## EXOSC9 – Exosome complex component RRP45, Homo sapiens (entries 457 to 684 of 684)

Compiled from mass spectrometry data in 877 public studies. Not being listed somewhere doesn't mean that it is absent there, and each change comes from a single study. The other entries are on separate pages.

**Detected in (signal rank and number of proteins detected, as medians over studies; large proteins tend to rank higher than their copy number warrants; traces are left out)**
  CD4+CCR6+ T cells | #3300 of 5000 (1 study)
  H4 cells | #3400 of 5100 (1 study)
  stem cell-derived cerebral organoids | #3600 of 5600 (1 study)
  articular chondrocytes | #4100 of 7200 (1 study)
  fibroblasts (Homo sapiens with human cytomegalovirus) | #3900 of 6600 (1 study)
  mesenchymal stem cells | #4000 of 6900 (2 studies, 3800 to 4200)
  SKOV3-IP1 cells | #3800 of 6300 (1 study)
  LS1034 cells | #4300 of 7900 (1 study)
  pancreas | #3900 of 6300 (2 studies, 3800 to 4000)
  urothelial cells | #4300 of 7500 (1 study)
  hepatic stellate cells | #4000 of 6400 (1 study)
  jejunal enterocytes | #3900 of 6200 (1 study)
  monocyte-derived macrophages | #3800 of 5800 (4 studies, 2600 to 3900)
  urothelial cells (Homo sapiens with BK polyomavirus) | #4300 of 7500 (1 study)
  tumor | #4000 of 6200 (1 study)
  pericytes | #4100 of 6500 (1 study)
  induced hepatocytes | #3900 of 5900 (1 study)
  VL-17A cells | #4000 of 6100 (1 study)
  enteroids | #4100 of 6300 (1 study)
  low-grade serous ovarian carcinoma cell lines | #3800 of 5500 (1 study)
  pericytes (Homo sapiens with Severe acute respiratory syndrome coronavirus 2) | #4100 of 6500 (1 study)
  pericytes (Homo sapiens with Human immunodeficiency virus 1 with Severe acute respiratory syndrome coronavirus 2) | #4200 of 6500 (1 study)
  KCNR cells | #4800 of 8700 (1 study)
  synovial membrane | #4400 of 7000 (1 study)
  VCaP cells | #4400 of 7100 (1 study)
  HFFF2 cells (Homo sapiens with Human betaherpesvirus 5) | #4400 of 6800 (1 study)
  prostate cancer organoids | #4500 of 7100 (1 study)
  lung tumor | #4500 of 6800 (2 studies, 4400 to 4600)
  osteoblasts | #4600 of 7100 (1 study)
  midbrain organoids | #4400 of 6300 (1 study)
  lentoid bodies | #5200 of 8700 (1 study)
  MCF7 and T47D cells | #4800 of 7400 (1 study)
  pancreatic neuroendocrine neoplasm | #4700 of 7000 (1 study)
  head and neck squamous cell carcinoma tumor | #5500 of 9200 (1 study)
  mesangial cells | #4700 of 6800 (1 study)
  kidney tubulointerstitium | #4700 of 6800 (1 study)
  renal proximal tubular epithelial cells | #5200 of 7500 (1 study)
  renal proximal tubular epithelial cells (Homo sapiens with BK polyomavirus) | #5200 of 7500 (1 study)
  D283 Med cells | #6000 of 9600 (1 study)

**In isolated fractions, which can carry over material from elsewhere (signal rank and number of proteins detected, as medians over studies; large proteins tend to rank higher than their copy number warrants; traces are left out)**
  U2OS cells, nucleus | #420 of 3100 (1 study)
  HEK293F cells, nucleus | #570 of 5100 (1 study)
  HEK293 cells, chromatin | #590 of 4500 (1 study)
  HCT116 cells, nucleoli | #280 of 970 (1 study)
  BEAS-2B cells, nucleus | #580 of 3600 (1 study)
  HEK293 cells, nucleoplasm | #660 of 4000 (1 study)
  HAP1 cells, nucleus | #520 of 2400 (1 study)
  U2OS cells, chromatin | #650 of 3600 (2 studies, 650 to 660)
  IMR-90 cells, insoluble fraction | #1100 of 7300 (1 study)
  foreskin fibroblasts, nucleus | #900 of 4500 (1 study)
  iPSC-derived cardiac fibroblast matrix, decellularized extracellular matrix | #1000 of 5700 (1 study)
  RPE1 cells, chromatin | #940 of 4600 (1 study)
  HCT116 cells, nucleus | #680 of 2300 (1 study)
  T128 cells, cell surface | #810 of 2800 (1 study)
  SU-DHL-5 cells, chromatin | #960 of 3400 (1 study)
  KBM-7 cells, chromatin | #950 of 3200 (1 study)
  MDA-MB-231 cells, nucleus | #1200 of 4600 (1 study)
  IMR-90 cells, soluble fraction | #1600 of 7100 (1 study)
  naive pluripotent stem cells, chromatin | #1500 of 5600 (1 study)
  BLaER1 cells, chromatin | #1400 of 4800 (1 study)
  HEK293T cells, microsomes | #1600 of 6400 (1 study)
  HEK293F cells, cytoplasm | #1600 of 5700 (1 study)
  Huh7 cells, cytoplasm | #1600 of 5700 (1 study)
  K562 cells, NP-40-soluble fraction | #1600 of 5400 (1 study)

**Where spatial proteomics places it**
  nucleus | U2OS cells, NCI-H1568 cells, NCI-H1975 cells, NCI-H2009 cells, NCI-H727 cells, Flp-In 293 cells, liver, HEK293 cells, SGBS adipocytes, SGBS preadipocytes, CFBE41o- cells
  high-density nucleosol, including ribosome | HCC827 cells, MCF7 cells, NCI-H322 cells, U251 cells

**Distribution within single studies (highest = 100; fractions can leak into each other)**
  embryoid bodies 100, induced pluripotent stem cells 96, foreskin fibroblasts 53
  KG-1a cells 100, SKM-1 cells 99, OCI-AML2 cells 92, OCI-AML5 cells 91, down to ME-1 cells 42
  A375 cells 100, RPMI-7951 cells 79, G-361 cells 57, SK-MEL-1 cells 53, down to SK-MEL-3 cells 47
  KYSE-270 cells 100, SU.86.86 cells 88, COR-L24 cells 58, TT cells 41
  induced pluripotent stem cells 100, iPSC-derived endothelial cells 24, HUVEC 14
  HCT116 cells 100, HEK293T cells 89, U2OS cells 64, RPE1 cells 57
  PH5CH hepatocytes 100, HLE cells 89, HuH-1 cells 85, HepG2 cells 84, down to SNU-387 cells 37
  SK-MEL-147 cells 100, Jurkat cells 89, K562 cells 88, BLM cells 76, down to MCF7 cells 47
  PANC-1 cells 100, MIA PaCa-2 cells 83, HPAC cells 70, AsPC-1 cells 65, down to SW1990 cells 42
  PH5CM-LTb1 cells 100, PH5CH-LTm cells 99, PH5CH cells 79, HLE cells 70, down to SNU-387 cells 29
  A2780 cells 100, ES-2 cells 98, IGROV1 cells 94, JHOC-5 cells 66, down to KURAMOCHI cells 39
  MDA-MB-231 cells 100, BT-549 cells 72, MCF10A cells 50
  fractions of HEK293T cells: microsomes 100, whole 90, SEC61b-positive ER membrane vesicles 48

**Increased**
  HCMV infection (72 h) vs mock, in wild-type cells — human HFF-1 foreskin fibroblasts — 1.7x (n=4)
  HCMV infection (72 h) vs mock, in ZAP knockout cells — human HFF-1 foreskin fibroblasts — 1.6x (n=4)
  iPSC 201B7 vs parental dermal fibroblasts — human induced pluripotent stem cells 201B7 vs human dermal fibroblasts HDF1388 in culture — 3.1x (n=3)
  chronic BRAF-inhibitor resistant vs parental, both DMSO-treated — human K029A melanoma cells — 1.7x (n=3)
  heat shock (2 h recovery) vs mock shock — NP-40-soluble proteins of human K562 cells — 1.3x (n=3)
  large cell neuroendocrine carcinoma vs adenocarcinoma — early-stage non-small cell lung cancer tumours — 1.3x (n=10)
  MDA-MB-231 triple-negative breast cancer cells vs non-tumorigenic MCF-10A cells — human MDA-MB-231 breast cancer cells vs human MCF-10A breast epithelial cells — 1.9x (n=9)
  100 nM crenolanib vs DMSO control — extracellular vesicles secreted by human MOLM-14 acute myeloid leukemia cells — 1.4x (n=3)
  10 nM crenolanib plus 50 nM HPI-1 vs DMSO control — extracellular vesicles secreted by human MOLM-14 acute myeloid leukemia cells — 1.4x (n=3)
  radioresistant OE33R vs parental radiosensitive OE33P — human OE33 oesophageal adenocarcinoma cells — 1.5x (n=4)
  48 h after enzymatic dissociation vs undissociated monolayer — human induced pluripotent stem cell-derived retinal pigment epithelium monolayers — 1.5x (n=3)
  7 days after wounding vs 1 day after wounding — full-thickness skin biopsies from leg wounds of healthy older adults — 1.4x (n=14)
  MVA infection (12 h) vs mock-infected (12 h) — PMA-differentiated human THP-1 macrophages — 1.6x (n=2)
  MVA infection with cytosine arabinoside (12 h) vs mock-infected (12 h) — PMA-differentiated human THP-1 macrophages — 1.6x (n=2)
  heat-inactivated MVA (12 h) vs mock-infected (12 h) — PMA-differentiated human THP-1 macrophages — 1.4x (n=2)

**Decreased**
  6 Gy irradiation (48 h) vs untreated, in PBRM1 knockout cells — human 1BR3-hTERT immortalized fibroblasts — 1.5x (n=2)
  osteogenic induction for 14 days vs growth medium (day 0), mock control cells — human ASC/TERT1 adipose-derived mesenchymal stem cells carrying an empty vector — 1.8x (n=3)
  osteogenic induction for 14 days vs growth medium (day 0), control shRNA cells — human ASC/TERT1 adipose-derived mesenchymal stem cells carrying a control shRNA vector — 1.6x (n=3)
  INCB054329 vs vehicle in DSP-corrected organoids — human pluripotent stem cell-derived cardiac organoids (DM-matured) with corrected DSP gene — 1.9x (n=4)
  day 25 vs day 0 of differentiation — human cerebral organoids derived from stem cells — 1.5x (n=4)
  day 43 vs day 0 of differentiation — human cerebral organoids derived from stem cells — 1.6x (n=4)
  day 70 vs day 0 of differentiation — human cerebral organoids derived from stem cells — 1.9x (n=4)
  day 120 vs day 0 of differentiation — human cerebral organoids derived from stem cells — 2x (n=4)
  48 h after BCR stimulation vs before stimulation — primary chronic lymphocytic leukemia B cells from peripheral blood of patients, cultured ex vivo — 2.2x (n=6)
  96 h after BCR stimulation vs before stimulation — primary chronic lymphocytic leukemia B cells from peripheral blood of patients, cultured ex vivo — 2.4x (n=6)
  differentiated cells vs stem cells — differentiated epithelial cells of human colon organoids grown in vitro vs stem cells of human colon organoids grown in vitro — 1.6x (n=3)
  cortical organoids (IDMA medium) vs undifferentiated iPSCs — 10-week cortical organoids differentiated from human induced pluripotent stem cells vs human induced pluripotent stem cells (UCLiOO017-A-1 line) — 5.1x (n=3)
  cortical organoids (BrainPhys medium) vs undifferentiated iPSCs — 10-week cortical organoids differentiated from human induced pluripotent stem cells vs human induced pluripotent stem cells (UCLiOO017-A-1 line) — 6.2x (n=3)
  STM METTL3 inhibitor vs DMSO — cultured human cells — 1.3x (n=4)
  30 days of differentiation vs undifferentiated stem cells — human neocortex-derived neuroepithelial stem cell cultures — 2.4x (n=3)
  60 days of differentiation vs undifferentiated stem cells — human neocortex-derived neuroepithelial stem cell cultures — 3x (n=3)
  90 days of differentiation vs undifferentiated stem cells — human neocortex-derived neuroepithelial stem cell cultures — 3.6x (n=3)
  120 days of differentiation vs undifferentiated stem cells — human neocortex-derived neuroepithelial stem cell cultures — 2.4x (n=2)
  gefitinib-resistant HCC827/GR vs parental HCC827 — human HCC827 lung adenocarcinoma cells — 1.7x (n=3)
  CSC-enriched spheroids in serum-free 3D culture vs adherent parental cells in serum-containing medium — human HCT116 colorectal cancer cells — 3.1x (n=3)
  heat shock followed by recovery vs control — crude chromatin fraction of human HEK293 cells — 1.6x (n=3)
  doxycycline induction of GFP-TDP-43 wild type vs uninduced — human HEK-293 cells with a doxycycline-inducible GFP-TDP-43 wild type transgene — 1.5x (n=4)
  AIFM1 knockout vs wild type — AIFM1 complex size-exclusion fractions (100-200 kDa) of lysates from human HEK293T cells — quantified only in Wild type (n=4)
  day 12 of hepatogenic differentiation vs day 0 undifferentiated — human induced pluripotent stem cells undergoing hepatogenic differentiation — 7x (n=4)
  sodium butyrate plus IL-5 (5 days) vs undifferentiated — human HL-60 clone 15 cells — 1.5x (n=4)
  miR-940 overexpression vs control pre-miR transfection — human HT-1080 fibrosarcoma cells — 2x (n=4)
  PSTK knockout vs wild type — human HT-1080 cells — 1.6x (n=5)
  ionizing radiation-induced senescence vs proliferating cells — human hTERT RPE-1 retinal pigment epithelial cells — 4.1x (n=4)
  day 7 vs day 0 of differentiation — human imBMEP-A immortalized bone marrow erythroid progenitor cells — 2.7x (n=8)
  replicative senescent vs proliferative — NP-40-soluble fraction of human IMR90 lung fibroblasts — 1.5x (n=4)
  replicative senescent vs proliferative — total lysate of human IMR90 lung fibroblasts — 1.8x (n=4)
  Inflachromene (5 days) vs untreated — proliferative early-passage human IMR90 lung fibroblasts — 2.3x (n=3)
  serum starvation (0.01% FBS, 1 day) vs complete medium — proliferative early-passage human IMR90 lung fibroblasts — 1.9x (n=3)
  induced hepatocytes vs iPSCs, both control — induced hepatocytes differentiated from human iPSCs in culture vs human induced pluripotent stem cells — 1.6x (n=5)
  day 8 vs day 0 of neuronal differentiation — H9 human embryonic stem cells differentiating into induced neurons by NGN2 induction — 1.5x (n=2)
  day 10 vs day 0 of neuronal differentiation — H9 human embryonic stem cells differentiating into induced neurons by NGN2 induction — 1.4x (n=2)
  day 12 vs day 0 of neuronal differentiation — H9 human embryonic stem cells differentiating into induced neurons by NGN2 induction — 1.4x (n=2)
  9 days of differentiation vs undifferentiated iPSCs — human iPSC-derived NGN2-induced glial-free excitatory neurons (igNeurons) differentiated from iPSCs — 2.1x (n=3)
  day 40 neurons vs undifferentiated iPSCs — human iPSC-derived NGN2-induced glial-free excitatory neurons (igNeurons) differentiated from iPSCs — quantified only in iPSC day 0 (n=3)
  day 7 of neuronal induction vs undifferentiated iPSCs — human iPSC-derived cells carrying doxycycline-inducible NGN2, cultured feeder-free — 2.8x (n=3)
  day 14 of neuronal induction vs undifferentiated iPSCs — human iPSC-derived cells carrying doxycycline-inducible NGN2, cultured feeder-free — 3.5x (n=3)
  day 60 vs day 5 of maturation, wild type — human iPSC-derived cardiomyocytes — 23x (n=3)
  day 60 vs day 5 of maturation, cTnC D65A mutant — human iPSC-derived cardiomyocytes — 46x (n=3)
  iPSC-derived endothelial cells (day 21) vs undifferentiated iPSCs — human iPSC-derived endothelial cells vs human induced pluripotent stem cells — 4x (n=3)
  day 17 of differentiation vs day 0 — human induced pluripotent stem cells differentiated into keratinocytes in culture — 2.4x (n=5)
  day 10 of neuronal differentiation vs undifferentiated iPSCs — human KOLF2.1J iPSCs differentiated into neurons in culture — 1.7x (n=5)
  day 14 of neuronal differentiation vs undifferentiated iPSCs — human KOLF2.1J iPSCs differentiated into neurons in culture — 2.5x (n=5)
  day 21 of neuronal differentiation vs undifferentiated iPSCs — human KOLF2.1J iPSCs differentiated into neurons in culture — 3.2x (n=5)
  day 28 of neuronal differentiation vs undifferentiated iPSCs — human KOLF2.1J iPSCs differentiated into neurons in culture — 3x (n=5)
  day 4 of differentiation vs day 0 iPSCs — human Ff-I01 iPSCs differentiated into hepatocyte-like cells in 2D culture — 1.7x (n=2)
  day 9 of differentiation vs day 0 iPSCs — human Ff-I01 iPSCs differentiated into hepatocyte-like cells in 2D culture — 1.7x (n=3)
  day 11 of differentiation vs day 0 iPSCs — human Ff-I01 iPSCs differentiated into hepatocyte-like cells in 2D culture — 2.1x (n=3)
  day 13 of differentiation vs day 0 iPSCs — human Ff-I01 iPSCs differentiated into hepatocyte-like cells in 2D culture — 2.7x (n=3); this study has 2 more such comparisons
  apical-out suspension culture vs Matrigel culture, both in differentiation medium for 6 days — human jejunal enteroids derived from adult stem cells — 2.8x (n=4)
  ATP6V1E1 knockdown vs non-targeting control — lysosomes isolated by Lyso-IP from human K562 CRISPRi cells (total lysosomal extract) — 2.2x (n=3)
  differentiation day 2 (48 h) vs proliferating myoblasts (day -1) — immortalized human KM155C25 skeletal muscle satellite cells — 1.3x (n=3)
  differentiation day 4 (96 h) vs proliferating myoblasts (day -1) — immortalized human KM155C25 skeletal muscle satellite cells — 1.4x (n=3)
  10 nM R1881 vs ethanol vehicle — human LNCaP cells grown in charcoal-stripped serum medium — 2x (n=3)
  day 15 of differentiation vs day 0, wild type — human LUHMES cells differentiated towards neurons in culture — 2.9x (n=3)
  palbociclib (7 days) vs DMSO, in serum-containing medium — human MDA-MB-231 breast cancer cells — 2.4x (n=2)
  palbociclib (7 days) vs DMSO, serum-free medium for the last 24 h — human MDA-MB-231 breast cancer cells — 2x (n=3)
  radioresistant vs parental (radiosensitive) — human MDA-MB-231 triple-negative breast cancer cells — 2.1x (n=3)
  PMA vs untreated — human MO3.13 oligodendroglial cell line — 1.6x (n=3)
  IGF1 supplementation vs none, day 10 of differentiation — primary human myotubes differentiated in culture from skeletal muscle myoblasts in serum-free medium — 2.4x (n=4)
  day 10 vs day 1 of differentiation, with IGF1 — primary human myotubes differentiated in culture from skeletal muscle myoblasts in serum-free medium — 2.8x (n=4)
  RMC-7977 (168 h) vs DMSO — human PANC-1 pancreatic cancer cells — 1.6x (n=3)
  day 59 duct-like organoids vs day 13 pancreatic progenitors — pancreatic cells differentiated in vitro from human embryonic stem cell line HUES8 — 1.4x (n=3)
  PC3 prostate cancer cells vs benign RWPE-1 cells, both in MEM — human PC3 prostate cancer cells vs human RWPE-1 benign prostate epithelial cells — 2.5x (n=3)
  day 3 vs day 0 of neuronal induction, 2D culture — human ReNcell neural stem cells differentiated into neurons — 1.9x (n=2)
  day 8 vs day 0 of neuronal induction, 2D culture — human ReNcell neural stem cells differentiated into neurons — 2.9x (n=2)
  day 18 vs day 0 of neuronal induction, 2D culture — human ReNcell neural stem cells differentiated into neurons — 3.1x (n=2)
  day 3 vs day 0 of neuronal induction, 3D culture — human ReNcell neural stem cells differentiated into neurons — 1.8x (n=2); this study has 2 more such comparisons
  palbociclib 6 days vs 2 days — human RPE1 cells arrested in G1 with palbociclib — 1.6x (n=3)
  palbociclib alone (enlarged) vs palbociclib plus Torin1 for 6 days — human RPE1 cells arrested in G1 with palbociclib — 1.5x (n=3)
  differentiation for 10 days vs undifferentiated, wild type — human SH-SY5Y neuroblastoma cells — 1.9x (n=3)
  temozolomide for 6 days vs untreated — human U251 glioblastoma cells under continuous temozolomide treatment — 1.5x (n=5)
  1 nM R1881 for 14 h vs DMSO — human VCaP prostate cancer cells after 2 days in hormone-deprived medium — 1.6x (n=3)
  TA shRNA knockdown vs no knockdown, both with doxycycline for 9 days — human WaGa Merkel cell carcinoma cells — 1.6x (n=3)
  aging vs control — human WI-38 fibroblast cells — 2.6x

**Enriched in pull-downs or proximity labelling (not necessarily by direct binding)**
  HA-SARS-CoV-2 N pull-down vs control pull-down — anti-HA pull-downs from human A549 cells expressing HA-tagged viral proteins — 4.7x (n=4)
  anti-SND1 pull-down vs IgG, uninfected cells — co-immunoprecipitations from human A549-ACE2 cells — 2.6x (n=2)
  Sid bait pull-down vs resin without bait, monensin-treated cells — Sid-bait resin pull-downs from human cultured cells — quantified only in monensin, Sid (n=3)
  ADAR1 p110 wild-type bait vs GFP control bait, no interferon — tagged-bait pull-downs from human Flp-In T-REx 293 cells — 46x (n=3)
  ADAR1 p150 wild-type bait vs GFP control bait, no interferon — tagged-bait pull-downs from human Flp-In T-REx 293 cells — 20x (n=2)
  ADAR1 p150 EAA mutant bait vs GFP control bait, no interferon — tagged-bait pull-downs from human Flp-In T-REx 293 cells — 2x (n=3)
  ADAR1 p110 wild-type bait vs GFP control bait, interferon treated — tagged-bait pull-downs from human Flp-In T-REx 293 cells — 82x (n=3)
  ADAR1 p150 wild-type bait vs GFP control bait, interferon treated — tagged-bait pull-downs from human Flp-In T-REx 293 cells — 34x (n=3)
  BirA-ADAR1 p110 vs BirA-GFP, untreated — BioID proximity-labeling pull-downs from human Flp-In T-REx 293 cells — quantified only in p110 untreated (n=3)
  BirA-ADAR1 p110 vs BirA-GFP, both interferon alpha 2a treated — BioID proximity-labeling pull-downs from human Flp-In T-REx 293 cells — quantified only in p110 IFN (n=3)
  BirA-ADAR1 p110 vs BirA-GFP, both poly(I:C) treated — BioID proximity-labeling pull-downs from human Flp-In T-REx 293 cells — 3x (n=3)
  BirA-ADAR1 p110 EAA mutant vs BirA-GFP, untreated — BioID proximity-labeling pull-downs from human Flp-In T-REx 293 cells — quantified only in p110 EAA untreated (n=3)
  BirA-ADAR1 p110 EAA mutant vs BirA-GFP, both interferon alpha 2a treated — BioID proximity-labeling pull-downs from human Flp-In T-REx 293 cells — quantified only in p110 EAA IFN (n=3)
  anti-FLAG (FLAG-TCF7L1) pull-down vs IgG control — chromatin immunoprecipitates from doxycycline-induced human H9-TCF7L1 embryonic stem cells — quantified only in FLAG-TCF7L1 (n=3)
  UTP4-GFP pull-down vs control — anti-GFP pull-downs from human HCT116 cells — 3.8x (n=3)
  One-STrEP-LGP2 pull-down vs One-STrEP-Cherry pull-down — Strep-tag pull-downs from human HEK293 cells — quantified only in LGP2 bait (n=3)
  full-length RNPS1-TurboID vs NLS-TurboID control — streptavidin pull-downs of biotinylated proteins from human HEK293 Flp-In T-REx cells expressing FLAG-TurboID constructs — 2.9x (n=4)
  YAP1 antibody IP in parental cells vs YAP1 antibody IP in YAP1 knockout cells — endogenous immunopurifications from human HEK293A cells — 2.1x (n=3)
  3xFLAG-RRP1B pull-down vs empty FLAG vector, with non-targeting siRNA — anti-FLAG pull-downs from human HEK293T cells — quantified only in RRP1B siCTRL (n=3)
  GFP-TRIB3 N-terminal deletion pull-down vs GFP alone — anti-GFP pull-downs from human HEK293T cells transiently expressing GFP-fusion proteins — quantified only in TRIB3 dN (n=3)
  GFP-TRIB3 C-terminal deletion pull-down vs GFP alone — anti-GFP pull-downs from human HEK293T cells transiently expressing GFP-fusion proteins — quantified only in TRIB3 dC (n=3)
  GFP-TRIB2 pull-down vs GFP alone — anti-GFP pull-downs from human HEK293T cells transiently expressing GFP-fusion proteins — 11x (n=3)
  Strep-Nsp8 (with Nsp7) pull-down vs mock-transfected control pull-down — Strep pull-downs from human HEK293T cells — quantified only in Strep-Nsp8 with Nsp7 (n=3)
  CEP70 CC1-2 fragment pull-down vs RAF1 control pull-down — anti-FLAG pull-downs from human HEK293T cells transfected with N-terminal Strep-Flag-tagged constructs — 8.6x (n=6)
  FLAG-SpCas9 wild type pull-down vs FLAG empty vector — anti-FLAG pull-downs from human HEK293T cells — 3.5x (n=3)
  FLAG-SpCas9 EAAE mutant pull-down vs FLAG empty vector — anti-FLAG pull-downs from human HEK293T cells — 2.6x (n=2)
  RPL19-9xFLAG pull-down vs parental HEK293T pull-down — anti-FLAG pull-downs from human HEK293T cells — quantified only in RPL19 bait (n=4)
  single-stranded DNA oligomer 035 pull-down vs beads only — lysates of interferon-treated, differentiated HBV-replicating HepG2H1.3 cells, pulled down with streptavidin beads — quantified only in ssDNA 035 (n=4)
  anti-menin IP vs beads without antibody — anti-menin immunoprecipitation from human Hs 578T cells — quantified only in Menin IP (n=3)
  MBD3-3xFLAG pull-down vs untagged control pull-down — anti-FLAG pull-downs from nuclear extract of human induced pluripotent stem cells — quantified only in MBD3-FLAG (n=3)
  SpCas9-Flag pull-down vs empty-vector control pull-down — anti-FLAG pull-downs from human MDA-MB-231 cells — 5x (n=3)
  IRF9-TurboID vs TurboID-GFP, both with IFN-α2 for 20 min — streptavidin pull-downs of biotinylated proteins from human MRC-5/hTERT lung fibroblasts expressing TurboID fusions — quantified only in IRF9 20 min (n=3)
  poly(I:C) vs poly(C) — nucleic acid affinity pull-downs from lysates of human THP-1 cells — 5.2x (n=4)
  TurboID-PML wild type vs TurboID alone — streptavidin pull-downs from human U2OS cell lines stably expressing TurboID constructs — 2.6x (n=3)
  TurboID-PML wild type vs TurboID alone, both with arsenic trioxide — streptavidin pull-downs from human U2OS cell lines stably expressing TurboID constructs — 3.5x (n=3)
  TurboID-Δ40p53α pull-down vs TurboID alone — streptavidin pull-downs from human U2OS Flp-In T-REx cells expressing TurboID fusions, induced with tetracycline for 24 h — 4.1x (n=3)

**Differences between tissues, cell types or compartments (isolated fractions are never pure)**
  blood outgrowth endothelial cells vs umbilical vein endothelial cells, both untreated — Homo sapiens — 1.7x lower (n=3)
  nucleus vs cytosol, resting cells — Homo sapiens CD4+ T cells — 2.2x higher (n=3)
  nucleus vs cytoplasm in mock-infected cells — Homo sapiens cultured cells — 12x higher (n=4)
  fibroblasts vs iPSCs — Homo sapiens — 1.7x lower (n=3)
  foreskin fibroblasts vs H9 embryonic stem cells — Homo sapiens — 1.4x lower (n=3)
  foreskin fibroblasts vs HS980 embryonic stem cells — Homo sapiens — 1.6x lower (n=3)
  nuclear vs cytoplasmic fraction, mock-infected — Homo sapiens foreskin fibroblasts — 19x higher (n=3)
  nuclear fraction vs cytoplasmic fraction — Homo sapiens HEK293F cells — 4.1x higher (n=4)
  HUVECs vs iPSCs — Homo sapiens — 7.3x lower (n=3)
  neurites vs somata, wild-type ZNF804A — Homo sapiens iPSC-derived cortical neurons — 2.1x lower (n=5)
  CD44-negative GLAST-negative oligodendrocyte-like cells vs CD44-positive GLAST-positive astrocyte-like cells — sorted cells of the IDH1-mutant astrocytoma-derived line LGG275 after growth factor withdrawal — 1.8x higher (n=3)
  hSYN1::dTomato+ neurons vs SOX2::EGFP+ progenitors at day 40 — Homo sapiens — 1.4x lower (n=3)

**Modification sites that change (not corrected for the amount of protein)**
  S306 phosphorylation (Q06265): MRTX1257 (72 h) vs DMSO — human NCI-H358 lung cancer cells — 1.3x lower (n=4)
  S306 phosphorylation (Q06265): calcium ionophore-derived EVs (30 min) vs PBS — human HMEC-1 microvascular endothelial cells — 1.6x higher (n=3)
  S306 phosphorylation (Q06265): activation for 6 h vs unstimulated — human Jurkat T cells — 2.3x lower (n=3)
  S306 phosphorylation (Q06265): cisplatin for 24 h vs untreated, V5-CT45 cells — human OVCAR5 ovarian cancer cells — 14x lower (n=4)
  S306 phosphorylation (Q06265): DYRK1B-SFB overexpression (doxycycline, 36 h) vs DYRK1B control line — human RPE1 epithelial cells — 1.5x lower (n=2)
  S306 phosphorylation (Q06265): 8 days vs 0 min of differentiation — human pluripotent stem cells differentiating into cerebral organoids — 1.3x lower (n=4)
  S306 phosphorylation (Q06265): MRTX1257 (72 h) vs DMSO — human SW837 colorectal cancer cells — 1.6x lower (n=4)
  S306 phosphorylation (Q06265): ETC-159 (56 h) vs vehicle — orthotopic xenograft tumours of human HPAF-II pancreatic cancer cells in NSG mice — 1.7x lower (n=5)